## Oryza sativa Os08g0109200 – Os08g0109200 protein

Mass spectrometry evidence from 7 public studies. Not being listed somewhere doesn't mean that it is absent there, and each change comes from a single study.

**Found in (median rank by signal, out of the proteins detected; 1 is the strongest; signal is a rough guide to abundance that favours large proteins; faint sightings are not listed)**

* cultured cells: #350 of 1900 (1 study)
* seedling: #610 of 4200 (1 study)
* leaf: #1100 of 7700 (4 studies, 320 to 4100)
* seed: #980 of 6000 (1 study)
* shoot (Oryza sativa with Rhizoctonia solani): #1400 of 4300 (1 study)
* shoot: #1400 of 4300 (1 study)

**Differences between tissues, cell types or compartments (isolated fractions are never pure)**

* Oryza sativa | seed vs leaf | 2.7-fold lower (n=3)